== Acylcarnitines in mouse CD8 T cells during graft-versus-host disease versus control transplant recipients ==

Graft-versus-host disease arises when donor T cells recognise a mismatched recipient's tissues as foreign after bone marrow transplantation and attack them. CD8 T cells were magnetically purified seven days after transplantation from recipients developing the disease and from control recipients. Carnitine-linked acyl groups were measured in these cells. Acylcarnitines carry fatty acids into mitochondria, so shifts in them hint at changes in fatty acid oxidation and amino acid breakdown.

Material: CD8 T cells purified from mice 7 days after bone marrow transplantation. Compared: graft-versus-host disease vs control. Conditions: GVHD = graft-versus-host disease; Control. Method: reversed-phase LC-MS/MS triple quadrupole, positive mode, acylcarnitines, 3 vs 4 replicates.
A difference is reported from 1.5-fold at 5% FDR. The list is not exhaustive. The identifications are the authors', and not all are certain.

Of 24 compounds tested, 5 were higher and 5 lower in “GVHD” than in “Control”.

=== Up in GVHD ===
* Glutarylcarnitine | 4.9×
* CAR 20:3 | 3.4×
* CAR 18:2 | 3.3×
* CAR 18:2;OH | 2.4×
* CAR 20:1 | 2×

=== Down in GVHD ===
* CAR 3:0 | 5.1×
* CAR 12:1 | 4.1×
* CAR 14:1 | 3.7×
* CAR 6:0 | 3.5×
* CAR 8:0 | 2.5×

Several long-chain unsaturated acylcarnitines (CAR 20:3, CAR 18:2, hydroxylated CAR 18:2 and CAR 20:1) and glutarylcarnitine, a product of lysine and tryptophan breakdown, are higher in the disease group. Short- and medium-chain species, including propionyl-, hexanoyl- and octanoylcarnitine, are lower. The study does not describe how the control recipients were transplanted, so the comparison should be read as disease against the study's chosen control rather than against a defined syngeneic transplant.